Aedes aegypti Thioredoxin domain-containing protein (5570429)

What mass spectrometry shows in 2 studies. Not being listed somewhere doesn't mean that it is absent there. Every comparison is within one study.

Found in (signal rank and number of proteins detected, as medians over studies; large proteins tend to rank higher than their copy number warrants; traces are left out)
- embryo (Aedes aegypti with Wolbachia pipientis) | no. 190 of 1000 (1 study)
- Aag-2 cells | no. 610 of 1400 (1 study)
- testis (Aedes aegypti with Wolbachia pipientis) | no. 820 of 2400 (1 study)

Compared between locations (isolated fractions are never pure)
- Aedes aegypti | early embryo vs testis | 2.7× higher (n=3)